## Very long chain fatty acid elongase 2 (ELOVL2), Homo sapiens

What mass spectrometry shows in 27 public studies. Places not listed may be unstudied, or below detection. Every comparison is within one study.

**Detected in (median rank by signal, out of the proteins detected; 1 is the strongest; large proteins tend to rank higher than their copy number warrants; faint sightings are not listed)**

* HepG2 cells | rank 3100 of 8200 (3 studies, 1500 to 5600)
* PANC-1 cells | rank 3100 of 7200 (2 studies, 2600 to 3600)
* SNU-423 cells | rank 3300 of 6600 (1 study)
* hepatocytes | rank 3000 of 5200 (2 studies, 2700 to 3300)
* differentiated neural progenitor cells | rank 3500 of 5900 (1 study)
* Huh7 cells (Homo sapiens with Severe acute respiratory syndrome coronavirus 2) | rank 4200 of 7600 (1 study)
* Hep3B2.1-7 cells | rank 4100 of 6600 (1 study)
* Huh7 cells | rank 4900 of 8700 (2 studies, 4200 to 5600)
* TT cells | rank 5600 of 8100 (1 study)
* iPSC-derived dopaminergic neurons | rank 6000 of 8800 (1 study)

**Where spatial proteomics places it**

* nuclear outer membrane-endoplasmic reticulum membrane network | HEK293 cells

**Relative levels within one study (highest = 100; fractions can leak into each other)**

* MCF7 cells 100, LCC2 cells 41, BT-549 cells 39, HCC1187 cells 28, down to HCC1937 cells 13
* LC4-1 cells 100, 697 cells 62, P30-OHKUBO cells 57, MHH-CALL-3 cells 51, down to COG-LL-317 cells 4

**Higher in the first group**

* day 1 vs day 0 of neuronal differentiation [H9 human embryonic stem cells differentiating into induced neurons by NGN2 induction]: 2.1-fold (n=2)
* day 2 vs day 0 of neuronal differentiation [H9 human embryonic stem cells differentiating into induced neurons by NGN2 induction]: 6.2-fold (n=2)
* day 4 vs day 0 of neuronal differentiation [H9 human embryonic stem cells differentiating into induced neurons by NGN2 induction]: 7.6-fold (n=2)
* day 6 vs day 0 of neuronal differentiation [H9 human embryonic stem cells differentiating into induced neurons by NGN2 induction]: 21-fold (n=2); this study has 3 more such comparisons
* day 3 of neuronal differentiation vs undifferentiated iPSCs [human KOLF2.1J iPSCs differentiated into neurons in culture]: quantified only in day 3 (n=5)
* squamous cell carcinoma vs adenocarcinoma [early-stage non-small cell lung cancer tumours]: 1.4-fold (n=32)
* large cell neuroendocrine carcinoma vs adenocarcinoma [early-stage non-small cell lung cancer tumours]: 5.8-fold (n=10)
* day 18 vs day 0 of neuronal induction, 2D culture [human ReNcell neural stem cells differentiated into neurons]: 1.4-fold (n=2)

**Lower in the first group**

* miR-34a vs negative control siRNA [human HEK293T cells]: 1.3-fold (n=5)
* abasic-modified miR-34a vs negative control siRNA [human HEK293T cells]: 1.3-fold (n=5)
* dengue virus 2 infection vs mock, in empty-vector control cells [human Huh7.5 hepatoma cells transduced with lentivirus]: 2.6-fold (n=5)
* TGF-β1 vs untreated [human LX-2 hepatic stellate cell line lysates]: 1.6-fold (n=6)
* doxycycline-induced CDS2 knockout vs DMSO vehicle [human MP41 uveal melanoma cells expressing Cas9 with a doxycycline-inducible CDS2 sgRNA]: 1.4-fold (n=3)
* doxycycline-induced EWSR1-FLI1 knockdown vs untreated [human RD-ES Ewing sarcoma cells with doxycycline-inducible EWSR1-FLI1 shRNA]: 1.5-fold (n=3)
* TBXT-inhibiting DARPin D4 vs control DARPin E3_5, both with non-targeting sgRNA [human UM-Chor1 chordoma cells expressing Cas9]: quantified only in control (n=3)

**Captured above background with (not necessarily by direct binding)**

* OP-1 probe (10 µM) vs null probe (20 µM) [biotin-azide Neutravidin pull-downs of photo-crosslinked probe-labelled proteins from human SJSA-1 cells]: quantified only in OP-1 probe (n=4)

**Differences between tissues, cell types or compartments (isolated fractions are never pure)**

* hepatic stellate cells vs hepatocytes [Homo sapiens]: quantified only in Hepatocytes (n=3)
* liver sinusoidal endothelial cells vs hepatocytes [Homo sapiens]: quantified only in Hepatocytes (n=3)